Title: Eukaryotic release factor 3, putative (Tc00.1047053506297.300) in Trypanosoma cruzi [Q4E0N9]

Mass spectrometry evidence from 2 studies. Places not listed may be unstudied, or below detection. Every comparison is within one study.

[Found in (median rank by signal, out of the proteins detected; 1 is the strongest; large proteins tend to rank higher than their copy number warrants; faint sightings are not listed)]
- epimastigotes  rank 1000 of 7500 (1 study)
- amastigotes  rank 800 of 4700 (1 study)
- trypomastigotes  rank 1200 of 3400 (1 study)
- cultured cells  rank 1100 of 1900 (1 study)
- cultured cells  rank 1300 of 1900 (1 study)